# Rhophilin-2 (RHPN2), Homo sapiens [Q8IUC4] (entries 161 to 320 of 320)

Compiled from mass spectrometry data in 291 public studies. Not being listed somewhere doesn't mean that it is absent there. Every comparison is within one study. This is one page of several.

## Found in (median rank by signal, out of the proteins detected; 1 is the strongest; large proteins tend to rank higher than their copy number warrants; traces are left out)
- KYSE-270 cells  #4900 of 8300 (1 study)
- LM2 cells  #4700 of 7400 (1 study)
- choroid plexus organoids  #4400 of 6300 (1 study)
- TT cells  #5000 of 8100 (1 study)
- MDA-MB-231 cells  #4800 of 7600 (6 studies, 2200 to 6100)
- ARPE-19 cells  #5100 of 8300 (1 study)
- liver metastasis  #4700 of 7000 (1 study)
- cultured cancer cells  #5200 of 8300 (1 study)
- cancer cell lines  #4600 of 6600 (1 study)
- MelJuSo cells  #4700 of 6700 (1 study)
- HaCaT cells  #5200 of 8400 (1 study)
- HFFF-TERT fibroblasts (Homo sapiens with Human betaherpesvirus 5)  #5100 of 7800 (1 study)
- Huh7 cells (Homo sapiens with Severe acute respiratory syndrome coronavirus 2)  #5200 of 7600 (1 study)
- COR-L24 cells  #5600 of 8500 (1 study)
- prostate cancer cells  #5600 of 8400 (2 studies, 4500 to 6700)
- lentoid bodies  #6000 of 8700 (1 study)
- SH-SY5Y cells  #6300 of 9400 (2 studies, 6200 to 6500)

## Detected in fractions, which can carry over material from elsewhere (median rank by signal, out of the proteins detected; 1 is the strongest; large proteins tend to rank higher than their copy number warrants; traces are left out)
- nasal epithelial cells, mucus  #780 of 4000 (1 study)
- amniotic fluid, extracellular vesicles  #730 of 3400 (1 study)
- bronchial epithelial cells, mucus  #1000 of 4000 (1 study)
- A549 cells, early endosomes (Homo sapiens with Influenza A virus)  #2000 of 7400 (1 study)

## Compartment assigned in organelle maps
- cytosol  U2OS cells, A549 cells
- endoplasmic reticulum (UniProt gives cytoplasm and perinuclear region)  MRC-5 cells, HFFF2 cells

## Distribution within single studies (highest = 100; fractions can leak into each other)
- prostate cancer cell lines 100, kidney cancer cell lines 68, ovary cancer cell lines 55, biliary tract cancer cell lines 54, down to haematopoietic and lymphoid cancer cell lines 17
- SK-BR-3 cells 100, HCC1954 cells 91, HCC70 cells 82, LCC2 cells 79, down to BT-549 cells 41
- HCC1419 cells 100, HCC1143 cells 50, MCF7 cells 37, HCC38 cells 34, down to SUM149PT cells 21
- HCC1599 cells 100, HCC2157 cells 31, MDA-MB-468 cells 24, HCC1937 cells 19, down to BT-549 cells 15
- embryoid bodies 100, embryonic stem cells 96, foreskin fibroblasts 56
- MOLT-16 cells 100, CCRF-SB cells 80, MN-60 cells 62, COG-LL-356h cells 58, down to P30-OHKUBO cells 6
- SU.86.86 cells 100, TT cells 35, KYSE-270 cells 29, COR-L24 cells 26
- HCT116 cells 100, U2OS cells 58, RPE1 cells 32, HEK293T cells 13
- PLC/PRF/5 cells 100, SNU-182 cells 67, HuH-6 cells 59, Hep3B cells 43, down to SNU-387 cells 4
- MCF7 cells 100, BLM cells 29, LPS141 cells 25, SK-MEL-2 cells 23, down to SK-MEL-147 cells 11
- PANC-1 cells 100, HPAC cells 59, Panc 10.05 cells 35, SW1990 cells 17, down to MIA PaCa-2 cells 11
- MCF7 cells 100, A549 cells 77, LNCaP cells 44, U2OS cells 21, down to HEK293 cells 1
- PLC/PRF/5 cells 100, SNU-182 cells 67, Huh-6 cells 59, Hep3B cells 43, down to SNU-387 cells 4
- PANC-1 cells 100, PANC-1 and stellate cell co-culture 75
- NIH:OVCAR-3 cells 100, KURAMOCHI cells 88, JHOC-5 cells 88, OVSAHO cells 74, down to A2780 cells 24

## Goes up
- NS1 G184R vs NS1 G184 virus (dsRNA-binding mutant, F103/M106 background) [human A549 cells]: 2.7× (n=6)
- PRDX6 knockdown vs control siRNA [human A549 lung carcinoma cells]: 1.7× (n=3)
- nsp15 H235A EndoU mutant vs wild-type SARS-CoV-2 (72 h) [human stem cell-derived lung alveolar type II epithelial cells]: 1.6× (n=3)
- TGS1 knockdown vs control shRNA [human acute myeloid leukaemia cells]: 1.6× (n=3)
- EBV infection (2 days) vs uninfected [primary B cells isolated from human peripheral blood and cultured]: 1.5× (n=3)
- EBV infection (4 days) vs uninfected [primary B cells isolated from human peripheral blood and cultured]: 1.7× (n=3)
- EBV infection (7 days) vs uninfected [primary B cells isolated from human peripheral blood and cultured]: 1.5× (n=3)
- EBV infection (14 days) vs uninfected [primary B cells isolated from human peripheral blood and cultured]: 1.7× (n=3)
- 3D culture vs 2D culture [human C3A hepatocellular carcinoma cells]: 2.3× (n=3)
- differentiated cells vs stem cells [differentiated epithelial cells of human colon organoids grown in vitro vs stem cells of human colon organoids grown in vitro]: 1.9× (n=3)
- neoplastic parenchyma vs histologically healthy acinar parenchyma [microdissected parenchymal regions of pancreas from pancreatic ductal adenocarcinoma patients]: 3× (n=9)
- BRG1 knockout after 8 months vs early time point [human HCT116 colorectal cancer cells]: 1.4× (n=2)
- acetaminophen vs DMSO vehicle [human HepG2 hepatoma cells]: 1.5× (n=3)
- MG132 (from 2 h after infection) vs no MG132, in vaccinia virus infection at 12 h [human HFFF-TERT fibroblasts]: 1.3× (n=3)
- MVA infection with cytosine arabinoside (18 h) vs mock-infected [human HFFF-TERT telomerase-immortalised foreskin fibroblasts]: 1.7× (n=2)
- elesclomol with CuCl2 vs vehicle (DMSO) [human HT-1080 fibrosarcoma cells]: 1.4× (n=3)
- induced hepatocytes vs iPSCs, both control [induced hepatocytes differentiated from human iPSCs in culture vs human induced pluripotent stem cells]: 2.5× (n=5)
- iPSC 201B7 vs parental dermal fibroblasts [human induced pluripotent stem cells 201B7 vs human dermal fibroblasts HDF1388 in culture]: quantified only in iPSC (n=3)
- day 17 of differentiation vs day 0 [human induced pluripotent stem cells differentiated into keratinocytes in culture]: 3.1× (n=5)
- day 14 of neuronal differentiation vs undifferentiated iPSCs [human KOLF2.1J iPSCs differentiated into neurons in culture]: 7.6× (n=5)
- day 4 of differentiation vs day 0 iPSCs [human Ff-I01 iPSCs differentiated into hepatocyte-like cells in 2D culture]: 3.3× (n=2)
- day 7 of differentiation vs day 0 iPSCs [human Ff-I01 iPSCs differentiated into hepatocyte-like cells in 2D culture]: 1.7× (n=3)
- day 9 of differentiation vs day 0 iPSCs [human Ff-I01 iPSCs differentiated into hepatocyte-like cells in 2D culture]: 1.4× (n=3)
- basal-out suspension culture vs Matrigel culture, both in differentiation medium for 6 days [human jejunal enteroids derived from adult stem cells]: 1.7× (n=4)
- apical-out suspension culture vs Matrigel culture, both in differentiation medium for 6 days [human jejunal enteroids derived from adult stem cells]: 1.5× (n=4)
- chronic BRAF-inhibitor resistant vs parental, both DMSO-treated [human K029A melanoma cells]: 1.4× (n=3)
- pitavastatin plus GGPP vs pitavastatin alone, in BRAF-inhibitor resistant cells [human K029A melanoma cells]: 1.3× (n=3)
- LNCaP prostate cancer cells vs benign RWPE-1 cells, both in MEM [human LNCaP prostate cancer cells vs human RWPE-1 benign prostate epithelial cells]: 1.6× (n=3)
- co-culture with neural progenitor cells vs spheroids alone [human MCF-7 breast cancer cells FACS-sorted from 3D spheroids]: 1.6× (n=4)
- human plasma-like medium vs conventional DMEM, both in 3D culture [human MCF-7 breast cancer cells]: 1.5× (n=4)
- 3T3-L1A-derived extracellular vesicles (2 µg/ml, 48 h) vs untreated [human MCF-7 breast cancer cells]: 1.7× (n=9)
- tamoxifen-resistant (TAMR) vs parental, both serum-starved and unstimulated [human MCF7 breast cancer cells]: 1.5× (n=3)
- day 3 vs day 0 of neuronal induction, 2D culture [human ReNcell neural stem cells differentiated into neurons]: 1.5× (n=2)
- day 8 vs day 0 of neuronal induction, 2D culture [human ReNcell neural stem cells differentiated into neurons]: 1.3× (n=2)
- day 18 vs day 0 of neuronal induction, 2D culture [human ReNcell neural stem cells differentiated into neurons]: 1.3× (n=2)
- hypoxia vs normoxia, both at pH 7.4 [human SW1222 colorectal cancer cells]: 1.8× (n=3)
- hypoxia vs normoxia, both at pH 6.4 [human SW1222 colorectal cancer cells]: 2.6× (n=3)
- acidic pH 6.4 vs pH 7.4, both in hypoxia [human SW1222 colorectal cancer cells]: 2× (n=3)
- 2% DMSO vs N2B27 medium without DMSO [human naive pluripotent stem cells differentiated in 2D culture toward trophectoderm]: 2×
- 1 nM R1881 for 14 h vs DMSO [human VCaP prostate cancer cells after 2 days in hormone-deprived medium]: 1.8× (n=3)
- 1 nM R1881 for 28 h vs DMSO [human VCaP prostate cancer cells after 2 days in hormone-deprived medium]: 2.5× (n=3)

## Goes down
- dBET6-resistant vs parental [human A1847 ovarian cancer cells]: 1.8× (n=4)
- PR8 wild-type influenza A virus infection vs mock [human A549 cells]: 1.8× (n=6)
- PR8 virus with NS1 F103/M106 infection vs mock [human A549 cells]: 2.6× (n=6)
- 4 Gy ionizing radiation vs unirradiated, both PRDX6 knockdown [human A549 lung carcinoma cells]: 1.6× (n=3)
- cortical organoids (BrainPhys medium) vs undifferentiated iPSCs [10-week cortical organoids differentiated from human induced pluripotent stem cells vs human induced pluripotent stem cells (UCLiOO017-A-1 line)]: 18× (n=3)
- covalent PIN1 inhibitor CL41 vs DMSO [cultured human cells]: 1.5× (n=2)
- Torin vs DMSO [cultured human cells (FamC set)]: 1.4× (n=4)
- Torin vs DMSO [cultured human cells (FamB set)]: 1.5× (n=4)
- STIL vs FOXJ1-negative epithelium [laser-microdissected epithelial cells from human fallopian tube lesions and high-grade serous carcinoma]: 1.5× (n=8)
- narciclasine (24 h) vs DMSO [human HMC3 microglial cells]: 1.7× (n=3)
- Torin2 (24 h) vs DMSO [human HMC3 microglial cells]: 1.9× (n=3)
- day 1 vs day 0 of neuronal differentiation [H9 human embryonic stem cells differentiating into induced neurons by NGN2 induction]: 3.2× (n=2)
- day 2 vs day 0 of neuronal differentiation [H9 human embryonic stem cells differentiating into induced neurons by NGN2 induction]: 3.1× (n=2)
- day 4 vs day 0 of neuronal differentiation [H9 human embryonic stem cells differentiating into induced neurons by NGN2 induction]: 4.1× (n=2)
- day 6 vs day 0 of neuronal differentiation [H9 human embryonic stem cells differentiating into induced neurons by NGN2 induction]: 4.7× (n=2); this study has 3 more such comparisons
- day 7 of neuronal induction vs undifferentiated iPSCs [human iPSC-derived cells carrying doxycycline-inducible NGN2, cultured feeder-free]: 3.7× (n=3)
- day 14 of neuronal induction vs undifferentiated iPSCs [human iPSC-derived cells carrying doxycycline-inducible NGN2, cultured feeder-free]: 2.7× (n=3)
- day 60 vs day 5 of maturation, cTnC D65A mutant [human iPSC-derived cardiomyocytes]: quantified only in D65A day 5 (n=3)
- passage 0 vs day 17 of differentiation [human induced pluripotent stem cells differentiated into keratinocytes in culture]: 11× (n=5)
- day 1 vs day 0 of doxycycline-induced NGN3 differentiation [human NGN3-inducible iPSC-derived neurons (NGN3m line) differentiated in culture]: quantified only in Day 0 (n=3)
- day 3 vs day 0 of doxycycline-induced NGN3 differentiation [human NGN3-inducible iPSC-derived neurons (NGN3m line) differentiated in culture]: quantified only in Day 0 (n=3)
- day 5 vs day 0 of doxycycline-induced NGN3 differentiation [human NGN3-inducible iPSC-derived neurons (NGN3m line) differentiated in culture]: quantified only in Day 0 (n=3)
- pitavastatin (24 h) vs DMSO, in BRAF-inhibitor resistant cells [human K029A melanoma cells]: 1.4× (n=3)
- compound T (48 h) vs DMSO [human LNCaP cells]: 1.7× (n=3)
- STARD7 shRNA knockdown vs control shRNA [human MCF7 breast cancer cells]: 1.6× (n=3)
- long-term estrogen-deprived (LTED) cells in their own estrogen-free medium vs parental cells in normal medium [human MCF7 breast cancer cells]: 1.5× (n=3)
- radioresistant vs parental (radiosensitive) [human MDA-MB-231 triple-negative breast cancer cells]: 5.7× (n=3)
- palbociclib (24 h) vs DMSO [human MM.1S multiple myeloma cells]: 1.5× (n=2)
- YKL-06-102 (24 h) vs DMSO [human MM.1S multiple myeloma cells]: 1.4× (n=2)
- IFN-γ (48 h) vs no IFN-γ, both with negative control siRNA [human NCI-H1944 lung adenocarcinoma cells]: 1.6× (n=3)
- IFN-γ (24 h) vs no IFN-γ, both with PTP4A1 siRNA [human NCI-H1944 lung adenocarcinoma cells]: 1.3× (n=3)
- IFN-γ (48 h) vs no IFN-γ, both with PTP4A1 siRNA [human NCI-H1944 lung adenocarcinoma cells]: 1.6× (n=3)
- vvDD-IL2 vaccinia virus infection vs mock [human PANC-1 pancreatic carcinoma cells]: 1.5× (n=4)
- 5 uM brequinar (24 h) vs DMSO [human PaTu-8902 pancreatic cancer cells]: 1.5× (n=3)
- 5 uM brequinar (24 h) vs DMSO [human PaTu-8988T pancreatic cancer cells]: 1.4× (n=3)
- KSFM vs MEM culture medium in RWPE-1 cells [human RWPE-1 benign prostate epithelial cells]: 2× (n=3)
- differentiation for 10 days vs undifferentiated, wild type [human SH-SY5Y neuroblastoma cells]: 1.6× (n=3)
- CDS2 knockout vs control sgRNA [human SK-MEL-2 melanoma cells]: 1.6× (n=4)
- SW620 vs SW480 cells [human SW620 colorectal adenocarcinoma cells vs human SW480 colorectal adenocarcinoma cells]: 1.5× (n=3)
- reconditioning with whole blood vs decellularized [tissue-engineered human veins]: 1.9× (n=15)

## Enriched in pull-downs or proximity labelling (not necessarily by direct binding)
- CD9-TurboID vs cytosolic TurboID, 30 min biotin [streptavidin pull-downs of biotinylated proteins from CD9-knockout human A549 lung epithelial cells]: quantified only in CD9 uninfected 30 min (n=3)
- CD9-TurboID vs cytosolic TurboID, 240 min biotin [streptavidin pull-downs of biotinylated proteins from CD9-knockout human A549 lung epithelial cells]: quantified only in CD9 uninfected 240 min (n=3)

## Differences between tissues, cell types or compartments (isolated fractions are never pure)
- foreskin fibroblasts vs H9 embryonic stem cells [Homo sapiens]: 1.5× lower (n=3)
- foreskin fibroblasts vs HS980 embryonic stem cells [Homo sapiens]: 1.7× lower (n=3)
- KURAMOCHI vs CAOV3 cells [Homo sapiens]: 2.7× higher (n=6)

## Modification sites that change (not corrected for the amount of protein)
- S488 phosphorylation (Q8IUC4): DYRK1A(WT)-SFB overexpression vs parental [human RPE-1 retinal pigment epithelial cells]: 5.7× lower (n=4)
- S488 phosphorylation (Q8IUC4): kinase-dead DYRK1A(K188R)-SFB vs wild-type DYRK1A-SFB overexpression [human RPE-1 retinal pigment epithelial cells]: 5.6× higher (n=4)
- S598 phosphorylation (Q8IUC4): cisplatin for 24 h vs untreated, V5 control cells [human OVCAR5 ovarian cancer cells]: 3.5× lower (n=4)
- S599 phosphorylation (Q8IUC4): HBSS starvation (1 h) vs fed DMEM [human A549 cells]: 2.3× higher (n=6)
- S599 phosphorylation (Q8IUC4): 10% serum (10 min) vs untreated [human DLD-1 cells]: 2.6× higher (n=4)
- S599 phosphorylation (Q8IUC4): 10% serum (10 min) vs untreated [human ML-1 cells]: 9.4× higher (n=4)
- S608 phosphorylation (Q8IUC4): 4 days vs 0 min of differentiation [human pluripotent stem cells differentiating into cerebral organoids]: 1.5× lower (n=4)
- S608 phosphorylation (Q8IUC4): 8 days vs 0 min of differentiation [human pluripotent stem cells differentiating into cerebral organoids]: 1.7× lower (n=4)
- S616 phosphorylation (Q8IUC4): tamoxifen-resistant (TAMR) vs parental, both serum-starved and unstimulated [human MCF7 breast cancer cells]: 4.6× higher (n=3)
- S639 phosphorylation (Q8IUC4): 10% serum (10 min) vs untreated [human BT-474 cells]: 1.7× lower (n=4)
- S639 phosphorylation (Q8IUC4): 10% serum (10 min) vs untreated [human cardiac myocytes (HCM) in culture]: 2.6× higher (n=4)
- S639 phosphorylation (Q8IUC4): 10% serum (10 min) vs untreated [human DLD-1 cells]: 2× higher (n=4)
- S639 phosphorylation (Q8IUC4): 10% serum (10 min) vs untreated [human HepG2 cells]: 1.8× higher (n=4)
- S639 phosphorylation (Q8IUC4): tamoxifen-resistant (TAMR) vs parental, both serum-starved and unstimulated [human MCF7 breast cancer cells]: 8.3× higher (n=3)
- S639 phosphorylation (Q8IUC4): 10% serum (10 min) vs untreated [human MIA PaCa-2 cells]: 3.1× higher (n=4)
- S639 phosphorylation (Q8IUC4): 10% serum (10 min) vs untreated [human ML-1 cells]: 3.1× higher (n=4)
- S642 phosphorylation (Q8IUC4): long-term estrogen-deprived (LTED) cells in their own estrogen-free medium vs parental cells in normal medium [human MCF7 breast cancer cells]: 9.7× lower (n=3)
- S642 phosphorylation (Q8IUC4): 10% serum (10 min) vs untreated [human ML-1 cells]: 1.7× lower (n=4)
- S642 phosphorylation (Q8IUC4): vvDD-IL2 vaccinia virus infection vs mock [human PANC-1 pancreatic carcinoma cells]: 1.4× lower (n=4)
- S642 phosphorylation (Q8IUC4): copanlisib plus subasumstat (24 h) vs vehicle control (24 h) [human pancreatic ductal adenocarcinoma cells]: 3× lower (n=3)
- S652 phosphorylation (Q8IUC4): 30 min anti-IgM stimulation vs unstimulated, both with DMSO solvent [human BL-2 Burkitt lymphoma cells]: 1.5× higher (n=2)
- S654 phosphorylation (Q8IUC4): 10% serum (10 min) vs untreated [human cardiac myocytes (HCM) in culture]: 5.4× lower (n=4)
- S654 phosphorylation (Q8IUC4): 10% serum (10 min) vs untreated [human HaCaT cells]: 3.1× lower (n=4)
- S654 phosphorylation (Q8IUC4): 10% serum (10 min) vs untreated [human ML-1 cells]: 1.8× lower (n=4)
- S654 phosphorylation (Q8IUC4): cisplatin for 24 h vs untreated, V5 control cells [human OVCAR5 ovarian cancer cells]: 1.9× lower (n=4)
- S654 phosphorylation (Q8IUC4): cisplatin for 24 h vs untreated, V5-CT45 cells [human OVCAR5 ovarian cancer cells]: 2× lower (n=4)
- S654 phosphorylation (Q8IUC4): 8 days vs 0 min of differentiation [human pluripotent stem cells differentiating into cerebral organoids]: 2.6× lower (n=4)
- T31 phosphorylation (Q8IUC4): 10% serum (10 min) vs untreated [human HaCaT cells]: 6.4× higher (n=4)
- T31 phosphorylation (Q8IUC4): 10% serum (10 min) vs untreated [human ML-1 cells]: 1.9× higher (n=4)
- T31 phosphorylation (Q8IUC4): vvDD-IL2 vaccinia virus infection vs mock [human PANC-1 pancreatic carcinoma cells]: 1.3× lower (n=4)
- T606 phosphorylation (Q8IUC4): vvDD-IL2 vaccinia virus infection vs mock [human PANC-1 pancreatic carcinoma cells]: 2.3× lower (n=4)
- T606 phosphorylation (Q8IUC4): 4 days vs 0 min of differentiation [human pluripotent stem cells differentiating into cerebral organoids]: 1.4× lower (n=4)
- T606 phosphorylation (Q8IUC4): 8 days vs 0 min of differentiation [human pluripotent stem cells differentiating into cerebral organoids]: 1.6× lower (n=4)
- T645 phosphorylation (Q8IUC4): 10% serum (10 min) vs untreated [human HaCaT cells]: 9.2× higher (n=4)
- Y269 and/or S272 phosphorylation (Q8IUC4): DYRK1A(WT)-SFB overexpression vs parental [human RPE-1 retinal pigment epithelial cells]: 2.5× lower (n=4)
- Y269 and/or S272 phosphorylation (Q8IUC4): kinase-dead DYRK1A(K188R)-SFB vs wild-type DYRK1A-SFB overexpression [human RPE-1 retinal pigment epithelial cells]: 2.3× higher (n=4)